atp5ib, ATP synthase membrane subunit eb, Danio rerio [A2ARG7]

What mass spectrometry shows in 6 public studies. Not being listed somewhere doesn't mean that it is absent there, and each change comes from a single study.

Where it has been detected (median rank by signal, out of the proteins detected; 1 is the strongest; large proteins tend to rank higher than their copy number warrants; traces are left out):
- endothelial cells | no. 95 of 2000 (1 study)
- ventricle | no. 160 of 5000 (1 study)
- atrium | no. 180 of 5300 (1 study)
- heart ventricle | no. 100 of 440 (1 study)
- heart | no. 170 of 1200 (1 study)
- larval trunk | no. 600 of 5700 (1 study)
- larva | no. 530 of 1300 (1 study)

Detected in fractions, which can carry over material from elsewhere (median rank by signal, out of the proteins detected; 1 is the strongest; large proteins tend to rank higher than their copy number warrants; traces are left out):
- heart ventricle, half-decellularized extracellular matrix | no. 29 of 370 (1 study)
- heart ventricle, decellularized extracellular matrix | no. 41 of 360 (1 study)

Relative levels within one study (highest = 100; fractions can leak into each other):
- fractions of heart ventricle: half-decellularized extracellular matrix 100, decellularized extracellular matrix 86, whole 20

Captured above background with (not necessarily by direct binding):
- fully decellularized vs native whole ventricles [ventricles of adult zebrafish hearts]: 4.2× (n=3)
- half-decellularized vs native whole ventricles [ventricles of adult zebrafish hearts]: 5.2× (n=3)